**Oryza sativa Os06g0160600 protein (Os06g0160600) [A0A0N7KLK6]**

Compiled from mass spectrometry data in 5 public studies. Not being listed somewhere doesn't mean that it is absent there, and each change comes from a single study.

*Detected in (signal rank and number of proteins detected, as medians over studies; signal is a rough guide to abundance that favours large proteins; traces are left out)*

• shoot	#1400 of 4300 (1 study)
• shoot (Oryza sativa with Rhizoctonia solani)	#1500 of 4300 (1 study)
• leaf	#3400 of 7700 (4 studies, 2600 to 4600)

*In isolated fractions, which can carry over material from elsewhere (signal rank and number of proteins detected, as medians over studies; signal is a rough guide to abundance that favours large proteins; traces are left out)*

• shoot, extracellular vesicles	#1100 of 3900 (1 study)

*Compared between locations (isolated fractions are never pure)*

• Oryza sativa | seed vs leaf | 1.8x lower (n=3)